Trafficking protein particle complex subunit 9 (TRAPPC9), Homo sapiens (entries 1 to 198 of 397)

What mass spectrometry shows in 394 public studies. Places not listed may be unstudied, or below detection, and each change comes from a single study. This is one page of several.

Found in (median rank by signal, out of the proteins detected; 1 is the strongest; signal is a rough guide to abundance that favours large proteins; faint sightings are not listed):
* A549 cells (Homo sapiens with Influenza B virus): no. 370 of 5300 (1 study)
* gastric cancer cell lines: no. 490 of 7500 (1 study)
* monocytes (Homo sapiens with Zika virus): no. 330 of 2800 (1 study)
* left atrium: no. 490 of 5300 (1 study)
* right atrium: no. 530 of 5300 (1 study)
* HSB-2 cells: no. 460 of 3300 (1 study)
* breast tumor: no. 610 of 4600 (3 studies, 79 to 3200)
* prefrontal cortex: no. 1000 of 8500 (1 study)
* SK-BR-3 cells: no. 1400 of 5600 (1 study)
* OCI-Ly1 cells: no. 1800 of 7900 (1 study)
* macrophages: no. 1400 of 3900 (1 study)
* MDA-MB-231-LM2 cells: no. 1700 of 5600 (1 study)
* renal proximal tubular epithelial cells: no. 2000 of 7500 (1 study)
* JJN-3 cells: no. 2100 of 8400 (1 study)
* renal proximal tubular epithelial cells (Homo sapiens with BK polyomavirus): no. 2100 of 7500 (1 study)
* BT-20 cells: no. 2200 of 8100 (1 study)
* colon: no. 1900 of 5600 (2 studies, 1800 to 1900)
* HPAC cells: no. 2000 of 6100 (1 study)
* head and neck squamous cell carcinoma tumor: no. 2400 of 9200 (1 study)
* synovial membrane: no. 2100 of 7000 (1 study)
* iPSC-derived macrophages: no. 2200 of 7200 (2 studies, 1800 to 2600)
* BE(2)-C cells: no. 1500 of 3500 (1 study)
* NCI-H660 cells: no. 2500 of 9500 (1 study)
* LOUCY cells: no. 1600 of 3600 (1 study)
* A-498 cells: no. 2200 of 7400 (1 study)
* perirhinal cortex: no. 1800 of 4900 (1 study)
* colorectal tumor: no. 2600 of 10000 (1 study)
* astrocytes (Homo sapiens with Human immunodeficiency virus 1 with Severe acute respiratory syndrome coronavirus 2): no. 2000 of 5600 (1 study)
* peripheral blood mononuclear cells: no. 2100 of 6100 (4 studies, 1700 to 3900)
* platelets: no. 1600 of 3500 (3 studies, 1300 to 2300)
* white matter: no. 2000 of 5200 (2 studies, 1500 to 2500)
* induced neurons: no. 2400 of 7600 (3 studies, 2300 to 3100)
* iPSC-derived microglia: no. 2300 of 6700 (2 studies, 1100 to 3500)
* CD4+ CAR-T cells: no. 2000 of 5100 (1 study)
* germinal vesicle oocytes: no. 2200 of 6000 (1 study)
* appendix: no. 1300 of 2000 (1 study)
* ARPE-19 cells: no. 2600 of 8300 (1 study)
* blastocyst: no. 2200 of 5800 (1 study)
* pleura: no. 2200 of 5500 (1 study)
* skeletal muscle: no. 2100 of 5100 (1 study)
* A673 cells: no. 2200 of 5900 (2 studies, 710 to 3800)
* blood platelets: no. 1800 of 3700 (2 studies, 1500 to 2100)
* kidney: no. 2200 of 5400 (2 studies, 1500 to 2900)
* kidney tubular epithelial cells: no. 2900 of 9200 (1 study)
* chronic lymphocytic leukemia cells: no. 1800 of 3400 (2 studies, 890 to 2600)
* iPSC-derived neuronal cells: no. 2600 of 7600 (1 study)
* NCI-H929 cells: no. 2800 of 8500 (1 study)
* iPSC-derived neural cells: no. 2700 of 8300 (1 study)
* blood neutrophils: no. 1900 of 4000 (7 studies, 480 to 2600)
* OVCAR-8 cells: no. 2400 of 6000 (1 study)
* MCF7 and T47D cells: no. 2600 of 7400 (1 study)
* mesangial cells: no. 2500 of 6800 (1 study)
* foreskin fibroblasts: no. 2600 of 7200 (1 study)
* urothelial cells: no. 2700 of 7500 (1 study)
* substantia nigra: no. 2200 of 5000 (2 studies, 1800 to 2700)
* medulloblastoma: no. 2800 of 8200 (1 study)
* temporal cortex: no. 2200 of 4800 (2 studies, 1500 to 2900)
* left ventricle: no. 2500 of 6100 (2 studies, 550 to 4400)
* medulloblastoma tumor: no. 2900 of 8300 (1 study)
* CA1 region of hippocampus: no. 2300 of 5300 (1 study)
* D283 Med cells: no. 3100 of 9600 (1 study)
* memory T cells: no. 2400 of 5500 (1 study)
* iPSC-derived retinal pigment epithelium: no. 2800 of 7600 (1 study)
* urothelial cells (Homo sapiens with BK polyomavirus): no. 2800 of 7500 (1 study)
* iPSC-derived cortical neurons: no. 2200 of 4600 (1 study)
* neutrophils: no. 2000 of 3900 (2 studies, 1200 to 2900)
* THP-1 macrophages: no. 2600 of 6300 (2 studies, 2400 to 2800)
* pancreas: no. 2600 of 6200 (1 study)
* entorhinal cortex: no. 2300 of 4800 (1 study)
* THP-1 macrophages (Homo sapiens with Vaccinia virus): no. 2800 of 7200 (1 study)
* CD8+ CAR-T cells: no. 2600 of 6400 (1 study)
* MIA PaCa-2 cells: no. 2800 of 7000 (3 studies, 2500 to 4900)
* MM.1S cells: no. 2800 of 6900 (4 studies, 1600 to 4200)
* KM12 cells: no. 2200 of 4300 (1 study)
* astrocytes (Homo sapiens with Severe acute respiratory syndrome coronavirus 2): no. 2500 of 5600 (1 study)
* MDA-MB-468 cells: no. 2800 of 6700 (3 studies, 1700 to 3300)
* RC-K8 cells: no. 3000 of 7800 (1 study)
* Merkel cell carcinoma xenograft tumor (Homo sapiens with Mus musculus): no. 3500 of 11000 (1 study)
* TEX cells: no. 2800 of 6800 (1 study)
* Purkinje cells: no. 2000 of 3400 (1 study)
* middle temporal gyrus: no. 2000 of 3200 (1 study)
* T47D cells: no. 2700 of 6200 (2 studies, 1400 to 4100)
* blood: no. 2000 of 3400 (1 study)
* intermediate monocytes: no. 2200 of 4100 (1 study)
* LS180 cells: no. 3700 of 11000 (1 study)
* hippocampus: no. 2300 of 4200 (3 studies, 2200 to 2400)
* osteoblasts: no. 3000 of 7100 (1 study)
* parietal cortex: no. 2100 of 3700 (1 study)
* CD4+CCR6+ T cells: no. 2500 of 5000 (1 study)
* iPSC-derived dopaminergic neurons: no. 3300 of 8800 (1 study)
* bronchoalveolar lavage fluid: no. 2400 of 4600 (1 study)
* sensorimotor cortex: no. 2000 of 3200 (1 study)
* U937 cells: no. 3100 of 7300 (1 study)
* lung adenocarcinoma: no. 2500 of 4800 (2 studies, 100 to 4900)
* TT cells: no. 3300 of 8100 (1 study)
* keratinocytes: no. 2600 of 4900 (1 study)
* occipital cortex: no. 2300 of 3800 (1 study)
* SW1463 cells: no. 3400 of 8600 (1 study)
* frontal cortex: no. 2400 of 4100 (3 studies, 1300 to 2800)
* SUM159PT cells: no. 3000 of 6400 (2 studies, 1700 to 4300)
* TIG-3 cells: no. 3000 of 6700 (1 study)
* naive T cells: no. 2700 of 5400 (1 study)
* brain: no. 2700 of 5100 (3 studies, 2400 to 3600)
* 2-cell embryo: no. 2900 of 6100 (1 study)
* LNCaP cells: no. 3500 of 8800 (1 study)
* placenta barrier model: no. 3200 of 7000 (1 study)
* iPSC-derived neurons: no. 3300 of 7500 (4 studies, 2900 to 4300)
* KBM-7 cells: no. 3300 of 7500 (1 study)
* bone marrow mesenchymal stem cells: no. 3200 of 7100 (1 study)
* dentate gyrus: no. 2700 of 4900 (1 study)
* giant cell tumor of bone cells: no. 3200 of 7000 (1 study)
* brainstem: no. 2400 of 4000 (1 study)
* THP-1 cells: no. 2900 of 5700 (2 studies, 1700 to 4200)
* SET-2 cells: no. 3000 of 5900 (1 study)
* pancreatic islets: no. 3300 of 6900 (1 study)
* temporal lobe: no. 2400 of 3800 (1 study)
* GP2d cells: no. 3100 of 6200 (1 study)
* WM239A cells: no. 3300 of 7200 (1 study)
* BT-474 cells: no. 3100 of 6100 (3 studies, 1300 to 6200)
* lymphoma cell lines: no. 3800 of 9100 (1 study)
* K029A cells: no. 3200 of 6600 (1 study)
* melanoma: no. 3400 of 7400 (2 studies, 2900 to 4000)
* DAOY cells: no. 3400 of 7000 (1 study)
* cortical organoids: no. 3100 of 6100 (1 study)
* olfactory bulb: no. 2300 of 3300 (1 study)
* lung: no. 3800 of 8800 (3 studies, 2500 to 3800)
* colorectal adenoma: no. 3200 of 6300 (2 studies, 3100 to 3300)
* NCI-H1568 cells: no. 3500 of 7200 (1 study)
* kidney tubulointerstitium: no. 3400 of 6800 (1 study)
* embryoid bodies: no. 3500 of 7200 (1 study)
* A549 cells (Homo sapiens with Influenza A virus): no. 3900 of 8800 (2 studies, 2200 to 5500)
* AML cells: no. 3200 of 6000 (3 studies, 3100 to 4000)
* osteosarcoma cells: no. 3500 of 7100 (1 study)
* SK-MEL-28 cells: no. 4400 of 11000 (1 study)
* mammary xenograft tumor (Homo sapiens with Mus musculus): no. 3800 of 8100 (1 study)
* colon mucosa: no. 3000 of 4900 (1 study)
* HFFF-TERT fibroblasts: no. 3500 of 6900 (2 studies, 3100 to 3900)
* HFFF-TERT fibroblasts (Homo sapiens with Vaccinia virus): no. 3500 of 6900 (2 studies, 3200 to 3900)
* Hep3B2.1-7 cells: no. 3400 of 6600 (1 study)
* N/TERT-1 keratinocytes: no. 3500 of 6900 (1 study)
* MCF-7 cells: no. 3600 of 7300 (12 studies, middle half 3300 to 4500)
* induced hepatocytes: no. 3300 of 5900 (1 study)
* PC-3 cells: no. 3700 of 7500 (3 studies, 3200 to 5100)
* T cells: no. 3100 of 5100 (1 study)
* cervical squamous cell carcinoma cells: no. 3400 of 6300 (1 study)
* cerebral cortex: no. 3200 of 5600 (3 studies, 2100 to 3600)
* iPSC-derived cardiomyocytes: no. 4000 of 8600 (2 studies, 2300 to 5700)
* tumor: no. 3400 of 6200 (1 study)
* Flp-In T-REx 293 cells: no. 4000 of 8300 (1 study)
* iPSC-derived astrocytes: no. 3600 of 6900 (2 studies, 2700 to 4500)
* CD34+ hematopoietic stem/progenitor cells: no. 3600 of 7000 (1 study)
* sperm: no. 3600 of 6800 (2 studies, 2900 to 4300)
* glioblastoma: no. 4000 of 8300 (2 studies, 3700 to 4300)
* cerebral organoids: no. 3600 of 6800 (5 studies, 1900 to 3900)
* MFM223 and MDA-MB-231 cells: no. 3700 of 6900 (1 study)
* midbrain organoids: no. 3500 of 6300 (1 study)
* transplanted colon organoids: no. 3000 of 4700 (1 study)
* AsPC-1 cells: no. 3700 of 6700 (1 study)
* HFFF2 cells: no. 3700 of 6700 (1 study)
* mesenchymal stem cells: no. 3700 of 6900 (2 studies, 3100 to 4300)
* monocyte-derived macrophages: no. 3400 of 5800 (3 studies, 3300 to 3800)
* MDA-MB-231 cells: no. 3800 of 7000 (5 studies, 2000 to 4400)
* pancreatic stellate cells: no. 2900 of 4200 (1 study)
* KM12L4a cells: no. 3400 of 5600 (1 study)
* Calu-3 cells (Homo sapiens with Severe acute respiratory syndrome coronavirus 2): no. 3900 of 7500 (2 studies, 3000 to 4800)
* microglia: no. 3900 of 7200 (1 study)
* skin: no. 3300 of 5100 (2 studies, 3200 to 3300)
* Jurkat cells: no. 4000 of 7500 (7 studies, 1800 to 6100)
* bone marrow plasma cells: no. 3500 of 5900 (1 study)
* Caco-2 cells: no. 3600 of 6000 (2 studies, 2500 to 4600)
* dermal microvascular endothelial cells: no. 3800 of 6700 (2 studies, 3400 to 4100)
* skin organoid epidermis: no. 3900 of 7100 (1 study)
* low-grade serous ovarian carcinoma cell lines: no. 3400 of 5500 (1 study)
* colon organoids: no. 3400 of 5400 (2 studies, 2300 to 4500)
* Kasumi-1 cells: no. 3100 of 4500 (1 study)
* heart left ventricle: no. 3400 of 5500 (3 studies, 530 to 3500)
* hepatocytes: no. 3300 of 5100 (1 study)
* NALM-6 cells: no. 4200 of 8100 (1 study)
* HaCaT cells (Homo sapiens with Human alphaherpesvirus 1): no. 3500 of 5800 (1 study)
* Panc-1 cells: no. 3600 of 5900 (3 studies, 1800 to 5200)
* KM12C cells: no. 3900 of 6800 (1 study)
* pancreatic neuroendocrine neoplasm: no. 4000 of 7000 (1 study)
* intestinal organoid monolayers (Homo sapiens with microbial community): no. 3800 of 6300 (1 study)
* BT-549 cells: no. 4000 of 7000 (3 studies, 3200 to 4400)
* liver metastasis: no. 4000 of 7000 (1 study)
* fibroblasts (Homo sapiens with Murine respirovirus): no. 4100 of 7300 (1 study)
* cultured breast cell line: no. 4000 of 6900 (1 study)
* A375 cells: no. 4300 of 8100 (3 studies, 4300 to 5200)
* prostate cancer organoids: no. 4000 of 7100 (1 study)
* fibroblasts: no. 4100 of 7300 (1 study)
* cholangiocytes: no. 4200 of 7500 (1 study)
* K562 cells: no. 4100 of 7300 (11 studies, middle half 3700 to 4600)
* Ewing sarcoma cells: no. 4100 of 7300 (1 study)
* GAMG cells: no. 3900 of 6600 (1 study)
* astrocytes: no. 3600 of 5600 (1 study)
* dermal fibroblasts: no. 4100 of 7100 (2 studies, 3500 to 4700)
* pancreatic stroma: no. 3600 of 5300 (1 study)
* esophagus: no. 3800 of 5900 (2 studies, 3600 to 3900)